# QPRT (Nicotinate-nucleotide pyrophosphorylase [carboxylating]), Homo sapiens [Q15274] (entries 1 to 213 of 639)

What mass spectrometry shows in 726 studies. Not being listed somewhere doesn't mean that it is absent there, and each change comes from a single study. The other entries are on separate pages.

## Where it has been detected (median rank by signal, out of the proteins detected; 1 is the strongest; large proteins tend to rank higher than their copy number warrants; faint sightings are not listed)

• choroid plexus organoids	no. 94 of 6300 (1 study)
• C3A cells	no. 100 of 3400 (1 study)
• cytotrophoblast progenitor cells	no. 110 of 2900 (1 study)
• RCC4 cells	no. 210 of 6300 (1 study)
• iPSC-derived dopaminergic neurons	no. 280 of 8800 (1 study)
• iPSC-derived podocytes	no. 190 of 3400 (1 study)
• VL-17A cells	no. 280 of 6100 (1 study)
• kidney organoids	no. 280 of 3800 (2 studies, 220 to 350)
• lentoid bodies	no. 450 of 8700 (1 study)
• UPMM2 cells	no. 280 of 3000 (1 study)
• primary hepatocytes	no. 380 of 4900 (3 studies, 370 to 470)
• microglia	no. 460 of 7200 (1 study)
• Hep3B2.1-7 cells	no. 450 of 6600 (1 study)
• intestinal organoid monolayers (Homo sapiens with microbial community)	no. 440 of 6300 (1 study)
• HepG2 cells	no. 430 of 5800 (21 studies, middle half 370 to 820)
• brainstem organoids	no. 310 of 3000 (1 study)
• intestinal epithelial cell monolayers	no. 430 of 5500 (1 study)
• UMRC-2 cells	no. 290 of 2400 (1 study)
• KURAMOCHI cells	no. 430 of 5100 (1 study)
• hepatocytes	no. 390 of 3500 (7 studies, 230 to 650)
• cultured adipocytes	no. 510 of 6000 (1 study)
• iPSC-derived midbrain progenitor cells	no. 540 of 6700 (1 study)
• pancreatic duct-like organoids	no. 480 of 5200 (2 studies, 390 to 570)
• hepatocyte-like cells	no. 390 of 3300 (1 study)
• induced hepatocytes	no. 520 of 5900 (1 study)
• kidney	no. 360 of 2700 (10 studies, middle half 270 to 580)
• embryonic stem cells	no. 580 of 7100 (6 studies, 360 to 3000)
• stem cell-derived cardiomyocyte aggregates	no. 440 of 4000 (1 study)
• Huh-7 Lunet cells	no. 360 of 2700 (1 study)
• Caco-2 cells	no. 500 of 4900 (6 studies, 61 to 820)
• glomeruli	no. 320 of 1900 (3 studies, 300 to 820)
• 3D intestinal model (Homo sapiens with Entamoeba histolytica)	no. 280 of 1200 (1 study)
• iPSC-derived microglia	no. 540 of 4800 (4 studies, 250 to 810)
• 3D intestinal model	no. 260 of 1100 (1 study)
• endometrial organoids	no. 260 of 1100 (1 study)
• pelvis bone marrow	no. 610 of 5500 (1 study)
• 2102Ep cells	no. 480 of 3200 (1 study)
• liver	no. 590 of 4700 (19 studies, middle half 500 to 740)
• SK-OV-3 cells	no. 550 of 3900 (5 studies, 340 to 1100)
• THP-1 macrophages	no. 610 of 4800 (9 studies, middle half 430 to 780)
• NT2-D1 cells	no. 610 of 4800 (1 study)
• cerebral organoids	no. 680 of 5700 (8 studies, middle half 530 to 1700)
• cardiac microtissue	no. 510 of 3300 (1 study)
• iPSC-derived macrophages	no. 650 of 5300 (3 studies, 540 to 740)
• iPSC-derived myoblasts	no. 680 of 5700 (1 study)
• trophectoderm-like cells	no. 840 of 8600 (1 study)
• Caki-2 cells	no. 520 of 3300 (1 study)
• retinal pigment epithelium	no. 780 of 7100 (1 study)
• hepatocyte spheroids	no. 520 of 3200 (3 studies, 440 to 1600)
• colorectal cancer organoids	no. 750 of 6200 (3 studies, 210 to 1500)
• diffuse intrinsic pontine glioma cells	no. 550 of 3300 (1 study)
• kidney tubulointerstitium	no. 800 of 6800 (1 study)
• hepatic progenitor cells	no. 570 of 3400 (1 study)
• TT cells	no. 900 of 8100 (1 study)
• jejunal enteroids	no. 840 of 6700 (1 study)
• Caco-2 cells (Homo sapiens with Severe acute respiratory syndrome coronavirus 2)	no. 740 of 5100 (4 studies, 600 to 1400)
• bile	no. 470 of 2000 (2 studies, 440 to 510)
• Caki-1 cells	no. 510 of 2300 (2 studies, 340 to 670)
• OPM-2 cells	no. 960 of 8100 (1 study)
• NT2 cells	no. 840 of 6100 (2 studies, 790 to 880)
• UPMD2 cells	no. 610 of 3200 (1 study)
• iPSC-derived neurons	no. 900 of 6900 (5 studies, 310 to 2900)
• kidney tubules	no. 770 of 5000 (1 study)
• liver spheroids	no. 680 of 3700 (2 studies, 650 to 700)
• podocytes	no. 580 of 2700 (2 studies, 470 to 700)
• kidney cortex	no. 770 of 4600 (2 studies, 400 to 1100)
• stem cell-derived islets	no. 780 of 4700 (1 study)
• hESC-derived organoids	no. 980 of 7200 (1 study)
• iPSC-derived retinal pigment epithelium	no. 1000 of 7600 (1 study)
• iPSC-derived neural stem cells (Homo sapiens with Dengue virus)	no. 450 of 1500 (1 study)
• induced neurons	no. 900 of 5900 (5 studies, 380 to 2900)
• SW1710 cells	no. 590 of 2500 (1 study)
• melanoma	no. 1000 of 7300 (3 studies, 480 to 1300)
• jejunal enterocytes	no. 930 of 6200 (1 study)
• maternal-fetal contact region	no. 420 of 1200 (1 study)
• vertebra bone marrow	no. 890 of 5400 (1 study)
• adrenal medulla	no. 600 of 2400 (1 study)
• SKOV3-IP1 cells	no. 960 of 6300 (1 study)
• THP-1 macrophages (Homo sapiens with Vaccinia virus)	no. 1100 of 7200 (1 study)
• HepAD38 cells	no. 860 of 4400 (1 study)
• LUHMES cells	no. 900 of 4700 (2 studies, 530 to 1300)
• HK-2 cells (Homo sapiens with Severe acute respiratory syndrome coronavirus 2)	no. 870 of 4300 (1 study)
• SK-BR-3 cells	no. 990 of 5600 (3 studies, 360 to 3000)
• IMR-90 cells	no. 1200 of 7500 (1 study)
• JHOC-5 cells	no. 1100 of 6900 (2 studies)
• urine	no. 600 of 2000 (5 studies, 410 to 1000)
• cardiac organoids	no. 970 of 5200 (2 studies, 800 to 1100)
• jejunal mucosa	no. 1100 of 6400 (1 study)
• MAST109 cells	no. 1300 of 8700 (1 study)
• liver metastasis	no. 1200 of 7000 (1 study)
• pancreatic stellate cells	no. 900 of 4200 (1 study)
• 92-1 cells	no. 750 of 2900 (1 study)
• cancer cell lines	no. 1200 of 7300 (1 study)
• Huh1 cells	no. 1100 of 5900 (2 studies, 670 to 1500)
• NCI-H2030 cells	no. 1000 of 5000 (1 study)
• skin-derived mast cells	no. 920 of 4100 (1 study)
• iPSC-derived neural stem cells	no. 560 of 1500 (1 study)
• A-498 cells	no. 1100 of 5300 (2 studies, 670 to 1400)
• THP-1 cells	no. 1000 of 4800 (16 studies, middle half 530 to 1300)
• iPSC-derived midbrain dopaminergic neurons	no. 1200 of 6800 (2 studies, 1100 to 1400)
• HFFF2 cells	no. 1200 of 6700 (1 study)
• Capan-2 cells	no. 730 of 2200 (1 study)
• Huh7 cells	no. 1200 of 6500 (12 studies, middle half 870 to 2600)
• RMG-1 cells	no. 780 of 2500 (1 study)
• patient-derived tumoroids	no. 1300 of 6600 (1 study)
• NCI-H838 cells	no. 880 of 3100 (1 study)
• rectal cancer	no. 1000 of 4000 (1 study)
• iPSC-derived neural stem cells (Homo sapiens with Zika virus)	no. 620 of 1500 (1 study)
• LOUCY cells	no. 970 of 3600 (1 study)
• iPSC-derived cardiac cells	no. 1300 of 6800 (1 study)
• BT40 cells	no. 1100 of 4600 (1 study)
• SK-N-BE(2) cells	no. 1300 of 6600 (2 studies, 430 to 2200)
• neural progenitor cells	no. 1300 of 6500 (4 studies, 700 to 1700)
• MO3.13 cells	no. 710 of 1800 (4 studies, 140 to 890)
• kidney tubular epithelial cells	no. 1600 of 9200 (1 study)
• CaOV3 cells	no. 1200 of 5000 (1 study)
• anterior lens capsule	no. 1200 of 5500 (1 study)
• Huh7 cells (Homo sapiens with MERS coronavirus)	no. 1400 of 6900 (1 study)
• H9 embryonic stem cells	no. 1100 of 4600 (1 study)
• MCF7-TR cells	no. 600 of 1300 (1 study)
• renal proximal tubular epithelial cells (Homo sapiens with BK polyomavirus)	no. 1500 of 7500 (1 study)
• iPSC-derived cardiomyocytes	no. 1100 of 4600 (6 studies, 360 to 2100)
• tubulointerstitium	no. 600 of 1300 (1 study)
• induced pluripotent stem cells	no. 1400 of 7200 (19 studies, middle half 1100 to 1600)
• ovarian tumor	no. 1500 of 7300 (3 studies, 940 to 1600)
• H460 cells	no. 1400 of 6500 (1 study)
• SK-MEL-28 cells	no. 1400 of 7000 (2 studies, 1100 to 1800)
• renal proximal tubular epithelial cells	no. 1500 of 7500 (1 study)
• dermal interstitial fluid	no. 620 of 1300 (1 study)
• menstrual blood-derived mesenchymal stem cells	no. 620 of 1300 (1 study)
• SUP-T1 cells	no. 980 of 3100 (1 study)
• glomerulus	no. 760 of 1800 (4 studies, 420 to 1300)
• KMS-34 cells	no. 1200 of 4700 (1 study)
• pancreatic cancer cells	no. 1100 of 4000 (1 study)
• OVSAHO cells	no. 1300 of 5000 (1 study)
• SW1463 cells	no. 1700 of 8600 (1 study)
• brain organoids (Homo sapiens with Oropouche virus)	no. 1300 of 5200 (1 study)
• trophoblast stem cells	no. 1300 of 5200 (2 studies, 600 to 2000)
• iPSC-derived astrocytes (Homo sapiens with JC polyomavirus)	no. 1600 of 7600 (1 study)
• Mast97 cells	no. 1700 of 8700 (1 study)
• enteroids	no. 1400 of 6300 (1 study)
• ACHN cells	no. 1100 of 3400 (1 study)
• pericytes	no. 1500 of 6500 (1 study)
• LS174T cells	no. 1400 of 6000 (1 study)
• RPMI-8226 cells	no. 1400 of 6200 (2 studies, 1200 to 1700)
• monocyte-derived dendritic cells	no. 850 of 2100 (1 study)
• SH-SY5Y cells	no. 1600 of 7100 (15 studies, middle half 930 to 1900)
• iPS cells	no. 1100 of 3400 (5 studies, 550 to 1800)
• iPSC-derived cardiomyocyte differentiation culture	no. 1200 of 4400 (1 study)
• iris	no. 980 of 2800 (1 study)
• left atrium	no. 1400 of 5300 (1 study)
• MNT-1 cells	no. 1400 of 5800 (2 studies, 1200 to 1700)
• T47D cells	no. 1400 of 5600 (5 studies, 1000 to 1800)
• stem cell-derived cerebral organoids	no. 1400 of 5600 (1 study)
• midbrain organoids	no. 1500 of 6300 (1 study)
• Calu-3 cells	no. 1700 of 7400 (1 study)
• teratoma	no. 1100 of 3400 (1 study)
• KCNR cells	no. 1800 of 8700 (1 study)
• K562 cells	no. 1500 of 5900 (23 studies, middle half 1100 to 1700)
• neurons	no. 1500 of 5800 (1 study)
• telencephalic organoids	no. 1500 of 5900 (1 study)
• double-positive cells	no. 1500 of 5800 (1 study)
• MOLT-16 cells	no. 1200 of 3400 (1 study)
• placenta barrier model	no. 1700 of 7000 (1 study)
• right atrium	no. 1400 of 5200 (2 studies, 1300 to 1600)
• monocyte-derived macrophages	no. 1500 of 5700 (4 studies, 320 to 2800)
• NB1 cells	no. 1800 of 8300 (2 studies, 1400 to 2300)
• mammary xenograft tumor (Homo sapiens with Mus musculus)	no. 1800 of 8100 (1 study)
• placenta	no. 780 of 1500 (2 studies, 690 to 870)
• mesenchymal stem cells	no. 1600 of 6300 (1 study)
• BeWo b30 cells	no. 1300 of 4000 (1 study)
• Huh7 cells (Homo sapiens with SARS coronavirus)	no. 1600 of 6500 (1 study)
• skin fibroblasts	no. 1500 of 5700 (3 studies, 1200 to 3300)
• PNT1A cells	no. 1500 of 5300 (1 study)
• right ventricle myocardium	no. 1000 of 2600 (1 study)
• Huh7 cells (Homo sapiens with Severe acute respiratory syndrome coronavirus 2)	no. 1600 of 5900 (2 studies, 1500 to 1700)
• low-grade serous ovarian carcinoma cell lines	no. 1500 of 5500 (1 study)
• P12-ICHIKAWA cells	no. 1200 of 3300 (1 study)
• iPSC-derived astrocytes	no. 1700 of 6900 (3 studies, 1100 to 3100)
• brainstem	no. 1300 of 4000 (1 study)
• U2OS cells	no. 1600 of 5400 (15 studies, middle half 1200 to 2000)
• pluripotent stem cell-derived neurons	no. 1400 of 4100 (1 study)
• epidermis	no. 920 of 1900 (1 study)
• Tig120 fibroblasts	no. 1300 of 3500 (1 study)
• cortical organoids	no. 1500 of 4800 (3 studies, 970 to 2500)
• SK-HEP-1 cells	no. 1300 of 3600 (1 study)
• HEK293 Flp-In cells	no. 2000 of 8400 (1 study)
• THP-1 cells (Homo sapiens with Semliki Forest virus)	no. 1500 of 4900 (1 study)
• uterine fluid	no. 1100 of 2400 (1 study)
• LS180 cells	no. 2300 of 11000 (1 study)
• ChiPS4 cells	no. 1400 of 3900 (1 study)
• RD cells (Homo sapiens with Enterovirus A71)	no. 1100 of 2600 (1 study)
• MDA-MB-468 cells	no. 1700 of 5600 (5 studies, 1500 to 3100)
• HD-MB03 cells	no. 1500 of 4300 (2 studies, 510 to 2400)
• QBI-293 cells	no. 1900 of 7000 (1 study)
• SNU-423 cells	no. 1800 of 6600 (1 study)
• HCCLM3 cells	no. 1700 of 5800 (1 study)
• LS1034 cells	no. 2000 of 7900 (1 study)
• colorectal tumor	no. 1900 of 7000 (2 studies, 1700 to 2100)
• cortical neurons	no. 1100 of 2200 (1 study)
• JeKo-1 cells	no. 1700 of 5500 (1 study)
• amniotic fluid	no. 950 of 1700 (2 studies, 830 to 1100)
• olfactory bulb	no. 1300 of 3000 (2 studies, 1000 to 1500)
• OVCAR-3 cells	no. 2100 of 8700 (2 studies, 940 to 3400)
• HepaRG cells	no. 990 of 1800 (1 study)
• bone marrow plasma cells	no. 1600 of 4900 (2 studies, 1100 to 2200)
• DLD-1 cells	no. 1900 of 6800 (4 studies, 1200 to 3800)
• glioblastoma	no. 1700 of 5000 (4 studies, 160 to 2700)
• ovarian carcinoma	no. 1600 of 4400 (1 study)
• pericytes (Homo sapiens with Human immunodeficiency virus 1 with Severe acute respiratory syndrome coronavirus 2)	no. 1900 of 6500 (1 study)
• RD cells	no. 2100 of 7700 (2 studies, 1800 to 2400)
• proximal tubular epithelial cells	no. 1900 of 6400 (1 study)
• pancreatic β-like cell spheroids	no. 1200 of 2400 (1 study)